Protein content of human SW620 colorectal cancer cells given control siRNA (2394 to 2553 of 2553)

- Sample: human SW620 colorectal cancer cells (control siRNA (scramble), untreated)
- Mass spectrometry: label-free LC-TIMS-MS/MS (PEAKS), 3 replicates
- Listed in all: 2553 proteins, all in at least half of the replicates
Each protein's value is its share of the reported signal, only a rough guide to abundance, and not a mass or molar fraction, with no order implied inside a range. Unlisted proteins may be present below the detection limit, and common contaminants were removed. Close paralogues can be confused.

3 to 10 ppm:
- AAMP Angio-associated migratory cell protein [Q13685]
- AASDHPPT L-aminoadipate-semialdehyde dehydrogenase-phosphopantetheinyl transferase [Q9NRN7]
- AFDN Afadin [P55196]
- ANKRD17 Ankyrin repeat domain-containing protein 17 [O75179]
- ARHGEF16 Rho guanine nucleotide exchange factor 16 [Q5VV41]
- ASF1B Histone chaperone ASF1B [Q9NVP2]
- ASS1 Argininosuccinate synthase [P00966]
- ATL3 Atlastin-3 [Q6DD88]
- ATP6V1F V-type proton ATPase subunit F [Q16864]
- BAG5 BAG family molecular chaperone regulator 5 [Q9UL15]
- BCKDHB 2-oxoisovalerate dehydrogenase subunit beta, mitochondrial [P21953]
- BPHL Serine hydrolase BPHL [Q86WA6]
- CAB39L Calcium-binding protein 39-like [Q9H9S4]
- CARS2 Probable cysteine--tRNA ligase, mitochondrial [Q9HA77]
- CCDC6 Coiled-coil domain-containing protein 6 [Q16204]
- CDC27 Cell division cycle protein 27 homolog [P30260]
- CHAF1A Chromatin assembly factor 1 subunit A [Q13111]
- CHRAC1 Chromatin accessibility complex protein 1 [Q9NRG0]
- COLGALT1 Procollagen galactosyltransferase 1 [Q8NBJ5]
- CPPED1 Serine/threonine-protein phosphatase CPPED1 [Q9BRF8]
- CPSF4 Cleavage and polyadenylation specificity factor subunit 4 [O95639]
- CUL4B Cullin-4B [Q13620]
- CZIB CXXC motif containing zinc binding protein [Q9NWV4]
- DBR1 Lariat debranching enzyme [Q9UK59]
- DCAF13 DDB1- and CUL4-associated factor 13 [Q9NV06]
- DDX41 Probable ATP-dependent RNA helicase DDX41 [Q9UJV9]
- DIMT1 Dimethyladenosine transferase [Q9UNQ2]
- DNM1 Dynamin-1 [Q05193]
- DSN1 Kinetochore-associated protein DSN1 homolog [Q9H410]
- ERCC6L DNA excision repair protein ERCC-6-like [Q2NKX8]
- F11R Junctional adhesion molecule A [Q9Y624]
- FHL2 Four and a half LIM domains protein 2 [Q14192]
- FKBP2 Peptidyl-prolyl cis-trans isomerase FKBP2 [P26885]
- FMR1 Fragile X messenger ribonucleoprotein 1 [Q06787]
- GAA Lysosomal alpha-glucosidase [P10253]
- GATB Glutamyl-tRNA(Gln) amidotransferase subunit B, mitochondrial [O75879]
- GNA11 Guanine nucleotide-binding protein subunit alpha-11 [P29992]
- GPATCH8 G patch domain-containing protein 8 [Q9UKJ3]
- GRK2 Beta-adrenergic receptor kinase 1 [P25098]
- GTF3C4 General transcription factor 3C polypeptide 4 [Q9UKN8]
- HBS1L HBS1-like protein [Q9Y450]
- HCCS Holocytochrome c-type synthase [P53701]
- HDAC3 Histone deacetylase 3 [O15379]
- HTATSF1 17S U2 SnRNP complex component HTATSF1 [O43719]
- IDI1 Isopentenyl-diphosphate Delta-isomerase 1 [Q13907]
- IGF2BP2 Insulin-like growth factor 2 mRNA-binding protein 2 [Q9Y6M1]
- ITPR3 Inositol 1,4,5-trisphosphate-gated calcium channel ITPR3 [Q14573]
- IWS1 Protein IWS1 homolog [Q96ST2]
- KIF23 Kinesin-like protein KIF23 [Q02241]
- KIFBP KIF-binding protein [Q96EK5]
- LAMC1 Laminin subunit gamma-1 [P11047]
- LANCL2 LanC-like protein 2 [Q9NS86]
- LARS2 Leucine--tRNA ligase, mitochondrial [Q15031]
- MGME1 Mitochondrial genome maintenance exonuclease 1 [Q9BQP7]
- MPC2 Mitochondrial pyruvate carrier 2 [O95563]
- MRPL28 Large ribosomal subunit protein bL28m [Q13084]
- MRPS11 Small ribosomal subunit protein uS11m [P82912]
- MYL6B Myosin light chain 6B [P14649]
- MYO1D Unconventional myosin-Id [O94832]
- NAF1 H/ACA ribonucleoprotein complex non-core subunit NAF1 [Q96HR8]
- NBN Nibrin [O60934]
- NDUFAF7 Protein arginine methyltransferase NDUFAF7, mitochondrial [Q7L592]
- NFYC Nuclear transcription factor Y subunit gamma [Q13952]
- NHLRC2 NHL repeat-containing protein 2 [Q8NBF2]
- NT5C 5'(3')-deoxyribonucleotidase, cytosolic type [Q8TCD5]
- NT5C3A Cytosolic 5'-nucleotidase 3A [Q9H0P0]
- NUBP1 Cytosolic Fe-S cluster assembly factor NUBP1 [P53384]
- NUFIP2 FMR1-interacting protein NUFIP2 [Q7Z417]
- NVL Nuclear valosin-containing protein-like [O15381]
- PACSIN3 Protein kinase C and casein kinase substrate in neurons protein 3 [Q9UKS6]
- PALS2 Protein PALS2 [Q9NZW5]
- PARN Poly(A)-specific ribonuclease PARN [O95453]
- PCF11 Pre-mRNA cleavage complex 2 protein Pcf11 [O94913]
- PDK3 [Pyruvate dehydrogenase (acetyl-transferring)] kinase isozyme 3, mitochondrial [Q15120]
- PIP4K2B Phosphatidylinositol 5-phosphate 4-kinase type-2 beta [P78356]
- PKN1 Serine/threonine-protein kinase N1 [Q16512]
- PLCB3 1-phosphatidylinositol 4,5-bisphosphate phosphodiesterase beta-3 [Q01970]
- PNO1 RNA-binding protein PNO1 [Q9NRX1]
- POLR2E DNA-directed RNA polymerases I, II, and III subunit RPABC1 [P19388]
- POLR3A DNA-directed RNA polymerase III subunit RPC1 [O14802]
- PPFIA1 Liprin-alpha-1 [Q13136]
- PPWD1 Peptidylprolyl isomerase domain and WD repeat-containing protein 1 [Q96BP3]
- PRRC2B Protein PRRC2B [Q5JSZ5]
- RBM19 Probable RNA-binding protein 19 [Q9Y4C8]
- RBM4B RNA-binding protein 4B [Q9BQ04]
- RCC1L RCC1-like G exchanging factor-like protein [Q96I51]
- RNASEH2C Ribonuclease H2 subunit C [Q8TDP1]
- RNF40 E3 ubiquitin-protein ligase BRE1B [O75150]
- RPF1 Ribosome production factor 1 [Q9H9Y2]
- RPS6KA1 Ribosomal protein S6 kinase alpha-1 [Q15418]
- RPUSD2 Pseudouridylate synthase RPUSD2 [Q8IZ73]
- SDR39U1 Epimerase family protein SDR39U1 [Q9NRG7]
- SEC24A Protein transport protein Sec24A [O95486]
- SETD3 Actin-histidine N-methyltransferase [Q86TU7]
- SKIC2 Superkiller complex protein 2 [Q15477]
- SKIC3 Superkiller complex protein 3 [Q6PGP7]
- SKP1 S-phase kinase-associated protein 1 [P63208]
- SLC25A15 Mitochondrial ornithine transporter 1 [Q9Y619]
- SRPK1 SRSF protein kinase 1 [Q96SB4]
- SRXN1 Sulfiredoxin-1 [Q9BYN0]
- STK4 Serine/threonine-protein kinase 4 [Q13043]
- SUN2 SUN domain-containing protein 2 [Q9UH99]
- TAF4 Transcription initiation factor TFIID subunit 4 [O00268]
- TAF5 Transcription initiation factor TFIID subunit 5 [Q15542]
- TAMM41 Phosphatidate cytidylyltransferase, mitochondrial [Q96BW9]
- THOC5 THO complex subunit 5 [Q13769]
- THOC7 THO complex subunit 7 [Q6I9Y2]
- TIMELESS Protein timeless homolog [Q9UNS1]
- TIMP1 Metalloproteinase inhibitor 1 [P01033]
- TMEM205 Transmembrane protein 205 [Q6UW68]
- TMX3 Protein disulfide-isomerase TMX3 [Q96JJ7]
- TNKS1BP1 182 kDa tankyrase-1-binding protein [Q9C0C2]
- TNPO2 Transportin-2 [O14787]
- TOE1 Target of EGR1 protein 1 [Q96GM8]
- TOX4 TOX high mobility group box family member 4 [O94842]
- TRIM29 Tripartite motif-containing protein 29 [Q14134]
- UBA5 Ubiquitin-like modifier-activating enzyme 5 [Q9GZZ9]
- UBE2S Ubiquitin-conjugating enzyme E2 S [Q16763]
- UGT8 2-hydroxyacylsphingosine 1-beta-galactosyltransferase [Q16880]
- UPF2 Regulator of nonsense transcripts 2 [Q9HAU5]
- WAC WW domain-containing adapter protein with coiled-coil [Q9BTA9]
- WASHC2A WASH complex subunit 2A [Q641Q2]
- WWP2 NEDD4-like E3 ubiquitin-protein ligase WWP2 [O00308]
- YRDC Threonylcarbamoyl-AMP synthase [Q86U90]
- ZC3H15 Zinc finger CCCH domain-containing protein 15 [Q8WU90]
- ZCCHC8 Zinc finger CCHC domain-containing protein 8 [Q6NZY4]
- ZMYM3 Zinc finger MYM-type protein 3 [Q14202]
- ZPR1 Zinc finger protein ZPR1 [O75312]

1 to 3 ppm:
- ANKRD28 Serine/threonine-protein phosphatase 6 regulatory ankyrin repeat subunit A [O15084]
- ARID1B AT-rich interactive domain-containing protein 1B [Q8NFD5]
- BCL2L1 Bcl-2-like protein 1 [Q07817]
- CDCP1 CUB domain-containing protein 1 [Q9H5V8]
- CHMP2A Charged multivesicular body protein 2a [O43633]
- DCAF7 DDB1- and CUL4-associated factor 7 [P61962]
- DOLPP1 Dolichyldiphosphatase 1 [Q86YN1]
- FNDC3A Fibronectin type-III domain-containing protein 3A [Q9Y2H6]
- GATAD2A Transcriptional repressor p66-alpha [Q86YP4]
- GFER FAD-linked sulfhydryl oxidase ALR [P55789]
- GFM2 Ribosome-releasing factor 2, mitochondrial [Q969S9]
- GINS3 DNA replication complex GINS protein PSF3 [Q9BRX5]
- GTF2F2 General transcription factor IIF subunit 2 [P13984]
- ITPK1 Inositol-tetrakisphosphate 1-kinase [Q13572]
- NIPBL Nipped-B-like protein [Q6KC79]
- NPC1 NPC intracellular cholesterol transporter 1 [O15118]
- NRBP1 Nuclear receptor-binding protein [Q9UHY1]
- NSD2 Histone-lysine N-methyltransferase NSD2 [O96028]
- NT5DC2 5'-nucleotidase domain-containing protein 2 [Q9H857]
- PPFIBP1 Liprin-beta-1 [Q86W92]
- RAB35 Ras-related protein Rab-35 [Q15286]
- RAP2B Ras-related protein Rap-2b [P61225]
- RBBP6 E3 ubiquitin-protein ligase RBBP6 [Q7Z6E9]
- RPP40 Ribonuclease P protein subunit p40 [O75818]
- STT3A Dolichyl-diphosphooligosaccharide--protein glycosyltransferase subunit STT3A [P46977]
- SUGP2 SURP and G-patch domain-containing protein 2 [Q8IX01]
- TRMT11 tRNA (guanine(10)-N(2))-methyltransferase TRMT11 [Q7Z4G4]
- WDR46 WD repeat-containing protein 46 [O15213]
- ZBTB7A Zinc finger and BTB domain-containing protein 7A [O95365]
- ZNF687 Zinc finger protein 687 [Q8N1G0]

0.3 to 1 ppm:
- LEMD2 LEM domain-containing protein 2 [Q8NC56]
- TRMT1L tRNA (guanine(27)-N(2))-dimethyltransferase [Q7Z2T5]